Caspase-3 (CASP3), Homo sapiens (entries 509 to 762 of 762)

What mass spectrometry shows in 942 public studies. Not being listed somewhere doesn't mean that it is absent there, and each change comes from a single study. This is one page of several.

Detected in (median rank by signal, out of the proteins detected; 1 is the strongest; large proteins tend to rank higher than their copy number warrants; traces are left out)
- A549-hACE2 cells (Homo sapiens with Severe acute respiratory syndrome coronavirus 2) | no. 3300 of 6700 (1 study)
- Huh7 xenograft tumor (Homo sapiens with Mus musculus) | no. 2700 of 4400 (1 study)
- MDA-MB-468 cells | no. 3000 of 5600 (5 studies, 1400 to 4000)
- T47D cells | no. 3100 of 5900 (3 studies, 1800 to 3500)
- SK-MEL-239 cells | no. 2800 of 4700 (1 study)
- breast | no. 3300 of 6600 (2 studies, 3100 to 3500)
- kidney tubular epithelial cells | no. 3900 of 9200 (1 study)
- HCT116 cells | no. 3300 of 6700 (18 studies, middle half 2900 to 3900)
- fibroblasts (Homo sapiens with human cytomegalovirus) | no. 3300 of 6600 (1 study)
- pericytes (Homo sapiens with Severe acute respiratory syndrome coronavirus 2) | no. 3300 of 6500 (1 study)
- mesangial cells | no. 3400 of 6800 (1 study)
- A549 cells (Homo sapiens with Severe acute respiratory syndrome coronavirus 2) | no. 3200 of 6000 (2 studies, 2600 to 3700)
- foreskin fibroblasts | no. 2900 of 5100 (2 studies, 2100 to 3800)
- tumor-associated macrophages | no. 2800 of 4700 (2 studies, 1500 to 4000)
- pancreatic cancer cell lines | no. 2400 of 3500 (1 study)
- A549-hACE2 cells | no. 3400 of 6700 (1 study)
- LS1034 cells | no. 3600 of 7900 (1 study)
- kidney organoids | no. 2500 of 3800 (2 studies, 2400 to 2700)
- pericytes (Homo sapiens with Human immunodeficiency virus 1 with Severe acute respiratory syndrome coronavirus 2) | no. 3300 of 6500 (1 study)
- SK-N-BE(2)-C cells | no. 2800 of 4700 (1 study)
- Calu-3 cells (Homo sapiens with Severe acute respiratory syndrome coronavirus 2) | no. 3600 of 7500 (2 studies, 2300 to 4900)
- Caco-2 cells (Homo sapiens with Severe acute respiratory syndrome coronavirus 2) | no. 3000 of 5100 (4 studies, 1800 to 4700)
- endometrium | no. 2600 of 4000 (1 study)
- liver spheroids | no. 3200 of 5900 (1 study)
- memory T cells | no. 3100 of 5500 (1 study)
- SiHa cells (Homo sapiens with Human papillomavirus type 16) | no. 2600 of 3900 (1 study)
- AC16 cells (Homo sapiens with Severe acute respiratory syndrome coronavirus 2) | no. 2800 of 4400 (1 study)
- Mast97 cells | no. 3900 of 8700 (1 study)
- pancreatic islets | no. 3200 of 5800 (2 studies, 3000 to 3500)
- retinal pigment epithelium | no. 3600 of 7100 (1 study)
- iPSC-derived retinal pigment epithelium | no. 3700 of 7600 (1 study)
- hippocampus | no. 3100 of 5300 (1 study)
- THP-1 cells (Homo sapiens with Semliki Forest virus) | no. 3000 of 4900 (1 study)
- SW1990 cells | no. 3600 of 7000 (1 study)
- A549-ACE2 cells (Homo sapiens with Severe acute respiratory syndrome coronavirus 2) | no. 3200 of 5700 (3 studies, 2500 to 4000)
- Huh7 cells (Homo sapiens with Severe acute respiratory syndrome coronavirus 2) | no. 3300 of 5900 (2 studies, 2600 to 4000)
- HCCLM3 cells | no. 3300 of 5800 (1 study)
- pericytes | no. 3500 of 6500 (1 study)
- perirhinal cortex | no. 3000 of 4900 (1 study)
- A549 cells (Homo sapiens with Simian adenovirus Y25 with Severe acute respiratory syndrome coronavirus 2) | no. 3500 of 6400 (1 study)
- A549-ACE2 cells (Homo sapiens with Severe acute respiratory syndrome-related coronavirus) | no. 3300 of 5700 (1 study)
- ERα-CALUX cells | no. 3000 of 4700 (1 study)
- pancreatic neuroendocrine neoplasm | no. 3700 of 7000 (1 study)
- low-grade serous ovarian carcinoma cell lines | no. 3300 of 5500 (1 study)
- sperm | no. 3200 of 5000 (3 studies, 2300 to 4200)
- EA.hy926 cells | no. 4000 of 7900 (2 studies, 1800 to 6300)
- A549-ACE2 cells | no. 3400 of 5700 (3 studies, 2500 to 4100)
- interventricular septum | no. 3400 of 5400 (1 study)
- astrocytes (Homo sapiens with Severe acute respiratory syndrome coronavirus 2) | no. 3400 of 5600 (1 study)
- synovial membrane | no. 3900 of 7000 (1 study)
- Flp-In T-REx 293 cells | no. 4300 of 8300 (1 study)
- SK-BR-3 cells | no. 3500 of 5700 (2 studies, 3300 to 3700)
- bladder cancer cell lines | no. 3300 of 4900 (1 study)
- tumor | no. 3700 of 6200 (1 study)
- NCI-H1568 cells | no. 4000 of 7200 (1 study)
- skin tumor | no. 3800 of 6500 (1 study)
- dermal microvascular endothelial cells | no. 3900 of 6700 (2 studies, 3600 to 4100)
- brain | no. 3800 of 6300 (1 study)
- HPAC cells | no. 3700 of 6100 (1 study)
- DU145 cells | no. 3800 of 6200 (2 studies, 3400 to 4100)
- naive T cells | no. 3500 of 5400 (1 study)
- liver | no. 3300 of 4900 (11 studies, middle half 2700 to 3400)
- TIG-3 cells | no. 3900 of 6700 (1 study)
- cervical squamous cell carcinoma cells | no. 3800 of 6300 (1 study)
- astrocytes (Homo sapiens with Human immunodeficiency virus 1 with Severe acute respiratory syndrome coronavirus 2) | no. 3600 of 5600 (1 study)
- anterior lens capsule | no. 3600 of 5500 (1 study)
- KM12 cells | no. 4000 of 6700 (1 study)
- MEL202 R625G-DEG cells | no. 4300 of 7900 (1 study)
- HFFF-TERT fibroblasts (Homo sapiens with Human betaherpesvirus 5) | no. 4100 of 7000 (2 studies)
- OV231 cells | no. 4200 of 7200 (1 study)
- thoracic aorta | no. 4100 of 6800 (1 study)
- pleura | no. 3800 of 5500 (1 study)
- gastric cancer cell lines | no. 4400 of 7500 (1 study)
- TT cells | no. 4600 of 8100 (1 study)
- SU.86.86 cells | no. 4600 of 7900 (1 study)
- articular chondrocytes | no. 4400 of 7200 (1 study)
- myocardium | no. 4000 of 6000 (1 study)
- MCF7 cells | no. 4300 of 6400 (1 study)
- kidney tubulointerstitium | no. 4500 of 6800 (1 study)
- MAST109 cells | no. 5200 of 8700 (1 study)
- KYSE-270 cells | no. 5500 of 8300 (1 study)
- COR-L24 cells | no. 5700 of 8500 (1 study)
- KCNR cells | no. 5900 of 8700 (1 study)

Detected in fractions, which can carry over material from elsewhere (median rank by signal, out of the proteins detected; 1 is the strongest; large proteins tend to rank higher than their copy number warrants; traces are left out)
- HUVEC, culture medium | no. 310 of 3100 (1 study)
- SW1573 cells, culture medium | no. 180 of 970 (1 study)
- HUVEC, extracellular matrix deposit | no. 360 of 1700 (1 study)
- SW480 cells, culture medium | no. 640 of 5100 (1 study)
- fibroblasts, cytosol (Homo sapiens with Murine respirovirus) | no. 740 of 5900 (1 study)
- HEK293F cells, cytoplasm | no. 750 of 5700 (1 study)
- fibroblasts, cytosol | no. 800 of 6100 (1 study)
- myotubes, culture medium | no. 580 of 2500 (1 study)
- HEK293 cells, cytosol | no. 860 of 3500 (1 study)
- iPSC-derived cortical neurons, insoluble fraction | no. 920 of 3200 (1 study)
- engineered vascular tissue, soluble extract | no. 1500 of 8100 (1 study)
- foreskin fibroblasts, cytoplasm | no. 1300 of 5900 (1 study)
- IMR-90 cells, soluble fraction | no. 1600 of 7100 (1 study)
- LS1034 cells, culture medium | no. 1700 of 5700 (1 study)

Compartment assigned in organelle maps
- cytosol | U2OS cells, Flp-In 293 cells, HEK293 cells, SGBS adipocytes, SGBS preadipocytes, THP-1 cells, iNeurons, iPSC-CMs, CFBE41o- cells

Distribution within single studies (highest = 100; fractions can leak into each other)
- haematopoietic and lymphoid cancer cell lines 100, autonomic ganglia cancer cell lines 87, thyroid cancer cells 72, pleura cancer cell lines 70, down to biliary tract cancer cell lines 22
- CAL-51 cells 100, BT-20 cells 80, SUM149PT cells 76, HCC1419 cells 63, down to MCF7 cells 28
- liver sinusoidal endothelial cells 100, Kupffer cells 53, hepatic stellate cells 45, hepatocytes 4
- induced pluripotent stem cells 100, embryoid bodies 79, foreskin fibroblasts 43
- induced pluripotent stem cells 100, RKO cells 35, HT-29 cells 23
- SET-2 cells 100, EOL-1 cells 91, SD-1 cells 77, UT-7 cells 67, down to HL-60 cells 17
- SK-N-AS cells 100, Jurkat cells 89, HEK293T cells 38, CAL-33 cells 22
- RPE1 cells 100, U2OS cells 68, HEK293T cells 65, HCT116 cells 50
- HepG2 cells 100, HLF cells 71, HLE cells 60, Huh7 cells 40, down to SNU-182 cells 20
- LPS141 cells 100, SK-MEL-147 cells 97, Jurkat cells 96, K562 cells 85, down to NCI-H1975 cells 49
- Panc 10.05 cells 100, PANC-1 cells 69, SW1990 cells 60, MIA PaCa-2 cells 52, down to AsPC-1 cells 21
- HEK293 cells 100, K562 cells 71, Jurkat cells 64, HepG2 cells 48, down to MCF7 cells 12
- HepG2 cells 100, HLF cells 70, HLE cells 60, PH5CM-LTb1 cells 40, down to SNU-182 cells 19
- IGROV1 cells 100, A2780 cells 93, NIH:OVCAR-3 cells 84, SK-OV-3 cells 82, down to CaOV3 cells 32
- reticulocytes 100, bone marrow reticulocytes 34
- fractions of neural stem cells: cytosol 100, whole 88, nucleus 31

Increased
- osteogenic induction for 14 days vs growth medium (day 0), mock control cells, in human ASC/TERT1 adipose-derived mesenchymal stem cells carrying an empty vector: 1.7× (n=3)
- EBV infection (4 days) vs uninfected, in primary B cells isolated from human peripheral blood and cultured: 1.3× (n=3)
- EBV infection (7 days) vs uninfected, in primary B cells isolated from human peripheral blood and cultured: 1.4× (n=3)
- EBV infection (14 days) vs uninfected, in primary B cells isolated from human peripheral blood and cultured: 1.7× (n=3)
- EBV infection (28 days) vs uninfected, in primary B cells isolated from human peripheral blood and cultured: 2× (n=3)
- 24 h after induction vs uninduced, both DMSO vehicle, in chromatin fraction of human BLaER1 cells: 1.7× (n=3)
- triple-negative breast tumor vs matched adjacent non-tumor tissue, in surgically resected breast tissue from patients with triple-negative breast cancer: 2.3× (n=9)
- SARS-CoV-2 infection (24 h) vs mock, in human Calu-3 cells: 1.4× (n=3)
- development group (neonates and infants) vs children and adults, in brain microvessels isolated from post-mortem human cortex: 4.4× (n=10)
- FBL knockdown vs scrambled control, 48 h, in cultured human cells: 1.4× (n=3)
- 30 days of differentiation vs undifferentiated stem cells, in human neocortex-derived neuroepithelial stem cell cultures: 1.9× (n=3)
- neoplastic parenchyma vs histologically healthy acinar parenchyma, in microdissected parenchymal regions of pancreas from pancreatic ductal adenocarcinoma patients: 2.3× (n=9)
- YRDC knockdown vs control knockdown, both in high threonine medium, in human GSC456 glioblastoma stem cells: 1.7× (n=4)
- day 7 vs day 0 of differentiation, in human imBMEP-A immortalized bone marrow erythroid progenitor cells: 2.2× (n=8)
- 9 days of differentiation vs undifferentiated iPSCs, in human iPSC-derived NGN2-induced glial-free excitatory neurons (igNeurons) differentiated from iPSCs: 2.2× (n=3)
- day 7 of neuronal induction vs undifferentiated iPSCs, in human iPSC-derived cells carrying doxycycline-inducible NGN2, cultured feeder-free: 5.6× (n=3)
- day 14 of neuronal induction vs undifferentiated iPSCs, in human iPSC-derived cells carrying doxycycline-inducible NGN2, cultured feeder-free: 2.5× (n=3)
- iPSC 201B7 vs parental dermal fibroblasts, in human induced pluripotent stem cells 201B7 vs human dermal fibroblasts HDF1388 in culture: 7.7× (n=3)
- day 60 vs day 5 of maturation, wild type, in human iPSC-derived cardiomyocytes: 2.1× (n=3)
- day 7 of neuronal differentiation vs undifferentiated iPSCs, in human KOLF2.1J iPSCs differentiated into neurons in culture: 2.2× (n=5)
- day 10 of neuronal differentiation vs undifferentiated iPSCs, in human KOLF2.1J iPSCs differentiated into neurons in culture: 2.6× (n=5)
- day 14 of neuronal differentiation vs undifferentiated iPSCs, in human KOLF2.1J iPSCs differentiated into neurons in culture: 2× (n=5)
- day 5 vs day 0 of doxycycline-induced NGN3 differentiation, in human NGN3-inducible iPSC-derived neurons (NGN3m line) differentiated in culture: 2.2× (n=3)
- day 5 vs day 3 of doxycycline-induced NGN3 differentiation, in human NGN3-inducible iPSC-derived neurons (NGN3m line) differentiated in culture: 3.6× (n=3)
- chronic BRAF-inhibitor resistant vs parental, both DMSO-treated, in human K029A melanoma cells: 2× (n=3)
- day 34 vs day 22 of differentiation, in kidney organoids differentiated from human induced pluripotent stem cells: 1.5× (n=3)
- differentiation day 4 (96 h) vs proliferating myoblasts (day -1), in immortalized human KM155C25 skeletal muscle satellite cells: 1.5× (n=3)
- hepatocellular carcinoma tumor vs adjacent non-tumor tissue, in liver tissue from patients with hepatocellular carcinoma: 1.9× (n=124)
- hepatocellular carcinoma tumor vs matched adjacent non-tumor tissue, in liver tissue of hepatocellular carcinoma patients: 2× (n=8)
- lymphocyte-rich hepatocellular carcinoma vs adjacent normal tissue, in formalin-fixed paraffin-embedded liver tissue from patients with hepatocellular carcinoma: 2× (n=13)
- day 15 of differentiation vs day 0, wild type, in human LUHMES cells differentiated towards neurons in culture: 6.8× (n=3)
- lung tumor vs normal tumor-adjacent tissue, in lung tissue of non-small cell lung cancer patients: 1.6× (n=25)
- cisplatin-resistant vs cisplatin-sensitive, in human MDA-MB-231 triple-negative breast cancer cells: 1.5× (n=3)
- palbociclib (7 days) vs DMSO, in serum-free culture medium of human MDA-MB-231 breast cancer cells: 1.3× (n=3)
- doxycycline-induced EWSR1-FLI1 knockdown vs untreated, in human MHH-ES-1 Ewing sarcoma cells with doxycycline-inducible EWSR1-FLI1 shRNA: 1.6× (n=3)
- PMA (96 h) vs untreated, in human MO3.13 oligodendroglial cell line: 2× (n=3)
- PMA vs untreated, in human MO3.13 oligodendroglial cell line: 1.9× (n=3)
- day 10 vs day 1 of differentiation, without IGF1, in primary human myotubes differentiated in culture from skeletal muscle myoblasts in serum-free medium: 2.1× (n=4)
- day 10 vs day 1 of differentiation, with IGF1, in primary human myotubes differentiated in culture from skeletal muscle myoblasts in serum-free medium: 2.3× (n=4)
- ALKAL2 (24 h) vs untreated, in human NB1 neuroblastoma cells: 1.4× (n=2)
- doxycycline-induced EWSR1-FLI1 knockdown vs untreated, in human RD-ES Ewing sarcoma cells with doxycycline-inducible EWSR1-FLI1 shRNA: 1.5× (n=3)
- day 3 vs day 0 of neuronal induction, 2D culture, in human ReNcell neural stem cells differentiated into neurons: 1.7× (n=2)
- day 8 vs day 0 of neuronal induction, 2D culture, in human ReNcell neural stem cells differentiated into neurons: 2.2× (n=2)
- day 18 vs day 0 of neuronal induction, 2D culture, in human ReNcell neural stem cells differentiated into neurons: 1.7× (n=2)
- palbociclib 6 days vs 2 days, in human RPE1 cells arrested in G1 with palbociclib: 1.7× (n=3)
- palbociclib alone (enlarged) vs palbociclib plus Torin1 for 6 days, in human RPE1 cells arrested in G1 with palbociclib: 1.9× (n=3)
- enlarged cells vs contact-inhibited cells, both in palbociclib for 6 days, in human RPE1 cells arrested in G1 with palbociclib: 1.9× (n=3)
- heterozygous USP7 knockout vs wild type, undifferentiated, in human SH-SY5Y neuroblastoma cells: 1.5× (n=3)
- FT671 vs DMSO, undifferentiated, in human SH-SY5Y neuroblastoma cells: 2.8× (n=3)
- retinoic acid then retinoic acid plus TPA in 3% FBS for 6 days vs undifferentiated, in human SH-SY5Y neuroblastoma cells: 1.5× (n=3)
- 8 weeks of resistance training vs before training, type II fibers, in pooled type II muscle fibers from skeletal muscle of women: 1.8× (n=12)
- doxycycline-induced EWSR1-FLI1 knockdown vs untreated, in human SK-ES-1 Ewing sarcoma cells with doxycycline-inducible EWSR1-FLI1 shRNA: 1.8× (n=3)
- VZV infection (48 h) vs uninfected, in human SK-N-BE2 neuroblastoma cells: 1.6× (n=12)
- reconditioning with whole blood vs decellularized, in tissue-engineered human veins: 1.9× (n=15)

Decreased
- HIV-1 and SARS-CoV-2 co-infection vs mock, in primary human brain astrocytes cultured from healthy cortical tissue: 1.3× (n=3)
- adipogenic differentiation (14 days) vs undifferentiated, in human bone marrow-derived mesenchymal stromal cells expanded in culture: 2.3× (n=5)
- bone marrow (immature) reticulocytes vs circulating reticulocytes, in human bone marrow reticulocytes vs human circulating reticulocytes isolated from peripheral blood: 2.8× (n=4)
- STBD1 siRNA knockdown vs control siRNA, in human clear cell renal cell carcinoma (ccRCC) cell line cells: 2× (n=3)
- cortical organoids (IDMA medium) vs undifferentiated iPSCs, in 10-week cortical organoids differentiated from human induced pluripotent stem cells vs human induced pluripotent stem cells (UCLiOO017-A-1 line): 2.2× (n=3)
- cortical organoids (BrainPhys medium) vs undifferentiated iPSCs, in 10-week cortical organoids differentiated from human induced pluripotent stem cells vs human induced pluripotent stem cells (UCLiOO017-A-1 line): 2.4× (n=3)
- STM METTL3 inhibitor vs DMSO, in cultured human cells: 1.3× (n=4)
- conversion into adipocyte-like cells vs non-converted fibroblasts, in normal human dermal fibroblasts cultured in vitro: 2× (n=6)
- MRPS27 knockout vs wild type, in human HEK293 cells: 2× (n=4)
- MRPS31 knockout vs wild type, in human HEK293 cells: 1.8× (n=4)
- ATP5MG-tFT vs ILE-Deg-tFT expression, in human HEK293 Flp-In T-REx cells: 1.6× (n=4)
- day 12 of hepatogenic differentiation vs day 0 undifferentiated, in human induced pluripotent stem cells undergoing hepatogenic differentiation: 2.1× (n=4)
- day 12 of HC3X differentiation vs day 0 undifferentiated, in human induced pluripotent stem cells undergoing hepatogenic differentiation: 1.5× (n=4)
- day 20 of HC3X differentiation vs day 0 undifferentiated, in human induced pluripotent stem cells undergoing hepatogenic differentiation: 2.4× (n=4)
- PSTK knockout vs wild type, both treated with BSO, in human HT-1080 cells: 1.5× (n=5)
- induced hepatocytes vs iPSCs, both control, in induced hepatocytes differentiated from human iPSCs in culture vs human induced pluripotent stem cells: 1.9× (n=5)
- day 1 vs day 0 of neuronal differentiation, in H9 human embryonic stem cells differentiating into induced neurons by NGN2 induction: 1.5× (n=2)
- day 2 vs day 0 of neuronal differentiation, in H9 human embryonic stem cells differentiating into induced neurons by NGN2 induction: 1.7× (n=2)
- day 4 vs day 0 of neuronal differentiation, in H9 human embryonic stem cells differentiating into induced neurons by NGN2 induction: 2.2× (n=2)
- day 6 vs day 0 of neuronal differentiation, in H9 human embryonic stem cells differentiating into induced neurons by NGN2 induction: 2.5× (n=2); this study has 3 more such comparisons
- day 17 of differentiation vs day 0, in human induced pluripotent stem cells differentiated into keratinocytes in culture: 1.6× (n=5)
- day 3 vs day 0 of doxycycline-induced NGN3 differentiation, in human NGN3-inducible iPSC-derived neurons (NGN3m line) differentiated in culture: 1.6× (n=3)
- day 4 of differentiation vs day 0 iPSCs, in human Ff-I01 iPSCs differentiated into hepatocyte-like cells in 2D culture: 1.5× (n=2)
- day 7 of differentiation vs day 0 iPSCs, in human Ff-I01 iPSCs differentiated into hepatocyte-like cells in 2D culture: 3× (n=3)
- day 9 of differentiation vs day 0 iPSCs, in human Ff-I01 iPSCs differentiated into hepatocyte-like cells in 2D culture: 2.8× (n=3)
- day 11 of differentiation vs day 0 iPSCs, in human Ff-I01 iPSCs differentiated into hepatocyte-like cells in 2D culture: 3.6× (n=3); this study has 2 more such comparisons
- CASP3 shRNA vs scrambled shRNA, 3 days after transduction, in human MDA-MB-231 breast cancer cells: 1.3× (n=2)
- radioresistant vs parental (radiosensitive), in human MDA-MB-231 triple-negative breast cancer cells: 1.7× (n=3)
- TA shRNA knockdown vs wild type (10 days), in human MKL-1 Merkel cell carcinoma cells: 1.7× (n=3)
- CAF-induced MDSC vs immature dendritic cells, in monocyte-derived myeloid cells from healthy human blood donors: 1.8× (n=3)
- ALKAL2 with lorlatinib vs ALKAL2 alone, 24 h, in human NB1 neuroblastoma cells: 1.5× (n=2)
- day 21 neural stem cells vs day 0 iPSCs, in 3D neural stem cell spheroids derived from human SBAD2 iPSCs by neural induction vs human SBAD2 induced pluripotent stem cells: 1.6× (n=5)
- day 120 vs day 40 in hSYN1::dTomato+ neurons, in hSYN1::dTomato-positive cells FACS-sorted from telencephalic organoids grown from human H9 dual reporter stem cells: 1.5× (n=3)
- PDGFB vs DMSO, in conditioned medium of human pancreatic stellate cells: 2.4× (n=3)
- SHP099 vs DMSO, in conditioned medium of human pancreatic stellate cells: 1.9× (n=3)
- 500 nM brequinar (7 days) vs DMSO, in human PaTu-8902 pancreatic cancer cells: 1.4× (n=3)
- vemurafenib-resistant vs vemurafenib-sensitive parental cells, in human RKO colon carcinoma cells: 1.6× (n=7)
- MZ1-resistant vs parental, in human SUM159 breast cancer cells: 2.9× (n=4)
- chronic vs acute stimulation at day 6, in in vitro stimulated primary human T cells: 1.8× (n=3)
- chronic vs acute stimulation at day 8, in in vitro stimulated primary human T cells: 2.8× (n=3)
- Semliki Forest virus infection vs mock, in human THP-1 cells: 2× (n=4)
- TNF plus cycloheximide (4 h) vs before treatment, in culture supernatant of human THP-1 cells: 2.3× (n=4)
- TNF plus cycloheximide (24 h) vs before treatment, in culture supernatant of human THP-1 cells: 5.4× (n=4)
- TNF plus Smac mimetic plus IDN-6556 (3 h) vs untreated, in culture supernatant of human U937 cells: 2× (n=4)
- TNF plus Smac mimetic plus IDN-6556 (7 h) vs untreated, in culture supernatant of human U937 cells: 2.9× (n=4)
- TA shRNA knockdown vs no knockdown, both with doxycycline for 9 days, in human WaGa Merkel cell carcinoma cells: 1.8× (n=3)

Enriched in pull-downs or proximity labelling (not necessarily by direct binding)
- TurboID-TTC5 pull-down vs untagged cells, both DMSO, in streptavidin pull-downs of biotinylated proteins from human Flp-In T-REx HEK293 cells: 2.4× (n=2)
- UltraID-MALT1 wild type vs UltraID-P2A-MALT1 control, in streptavidin pull-downs of biotin-labelled proteins from MALT1-knockout Jurkat cells reconstituted with UltraID constructs: 5.2× (n=3)
- HA-Ub-PA probe pull-down vs no-probe control, in anti-HA pull-downs from human SH-SY5Y neuroblastoma cell lysates: 2.1× (n=2)
- CASP3-GFP pull-down vs GFP alone, in anti-GFP pull-downs from human WM793 melanoma cells stably expressing GFP constructs: 460× (n=3)

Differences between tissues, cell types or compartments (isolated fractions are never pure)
- immune-enriched vs tumor-enriched cellular neighborhood, in archival FFPE triple-negative breast cancer tissue, laser-microdissected cellular neighborhoods: 1.7× lower (n=4)
- cancer-associated fibroblasts vs cancer cell lines, in Homo sapiens: 2× higher (n=3)
- nucleus vs cytosol, resting cells, in Homo sapiens CD4+ T cells: 3.3× lower (n=3)
- membrane/organelle fraction vs cytosol, resting cells, in Homo sapiens CD4+ T cells: 2× lower (n=3)
- fibroblasts vs embryonic stem cells, in Homo sapiens: 5.2× lower (n=3)
- fibroblasts vs iPSCs, in Homo sapiens: 2.2× lower (n=3)
- foreskin fibroblasts vs H9 embryonic stem cells, in Homo sapiens: 1.6× lower (n=3)
- foreskin fibroblasts vs HS980 embryonic stem cells, in Homo sapiens: 1.4× lower (n=3)
- HCT116 vs HCT15 cells, both with BSA vehicle, in Homo sapiens: 2.3× lower (n=6)
- nuclear fraction vs cytoplasmic fraction, in Homo sapiens HEK293F cells: 3.6× lower (n=4)
- hepatic stellate cells vs hepatocytes, in Homo sapiens: 13× higher (n=3)
- HepG2 cells vs PH5CH hepatocytes, in Homo sapiens: 2.8× higher (n=3)
- HLE cells vs PH5CH hepatocytes, in Homo sapiens: 1.9× higher (n=3)
- HT-29 cells vs iPSCs, in Homo sapiens: 4.4× lower (n=3)
- hiPS cells vs HEK293 cells, both carrying inducible KRAB-dCas9, in Homo sapiens: 3.8× higher (n=3)
- KURAMOCHI vs NIHOVCAR3 cells, in Homo sapiens: 1.7× lower (n=6)
- CD44-negative GLAST-negative oligodendrocyte-like cells vs CD44-positive GLAST-positive astrocyte-like cells, in sorted cells of the IDH1-mutant astrocytoma-derived line LGG275 after growth factor withdrawal: 1.5× lower (n=3)
- liver sinusoidal endothelial cells vs hepatocytes, in Homo sapiens: 27× higher (n=3)
- nucleus vs whole cell input, in human neural stem cells: 2.8× lower (n=4)
- nucleus vs cytosol, in human neural stem cells: 3.1× lower (n=4)
- hSYN1::dTomato+ neurons vs SOX2::EGFP+ progenitors at day 90, in Homo sapiens: 1.4× lower (n=3)
- hSYN1::dTomato+ neurons vs SOX2::EGFP+ progenitors at day 120, in Homo sapiens: 1.4× lower (n=3)
- RKO cells vs iPSCs, in Homo sapiens: 2.9× lower (n=3)

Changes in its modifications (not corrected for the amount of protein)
- K11 acetylation (P42574): MS-275 (3 µM, 24 h) vs untreated, in human HAP1 cells: 1.3× lower (n=3)
- K82 acetylation (P42574): HDAC3 knockout with catalytically inactive HDAC3 vs wild type, in human HAP1 cells: 1.5× lower (n=3)
- S26 phosphorylation (P42574): 10% serum (10 min) vs untreated, in human BT-474 cells: 3.1× lower (n=4)
- S26 phosphorylation (P42574): 10% serum (10 min) vs untreated, in human cardiac myocytes (HCM) in culture: 1.5× lower (n=4)
- S26 phosphorylation (P42574): 10% serum (10 min) vs untreated, in human HaCaT cells: 8× higher (n=4)
- S7 phosphorylation (P42574): vvDD-IL2 vaccinia virus infection vs mock, in human PANC-1 pancreatic carcinoma cells: 1.3× higher (n=4)
- S7 phosphorylation (P42574): DYRK1A(WT)-SFB overexpression vs parental, in human RPE-1 retinal pigment epithelial cells: 1.6× lower (n=4)
- S7 phosphorylation (P42574): SCF (8 min) vs untreated, in human skin-derived mast cells cultured from skin: 2× lower (n=3)
- S7 phosphorylation (P42574): SCF (30 min) vs untreated, in human skin-derived mast cells cultured from skin: 2.6× lower (n=3)
- S7 phosphorylation (P42574): SCF (8 min) vs untreated, in human skin-derived mast cells cultured from foreskin tissue: 2× lower (n=3)
- S7 phosphorylation (P42574): SCF (30 min) vs untreated, in human skin-derived mast cells cultured from foreskin tissue: 2.6× lower (n=3)
- S7 phosphorylation (P42574): 4 days vs 0 min of differentiation, in human pluripotent stem cells differentiating into cerebral organoids: 1.4× higher (n=4)
- S7 phosphorylation (P42574): 8 days vs 0 min of differentiation, in human pluripotent stem cells differentiating into cerebral organoids: 1.4× higher (n=4)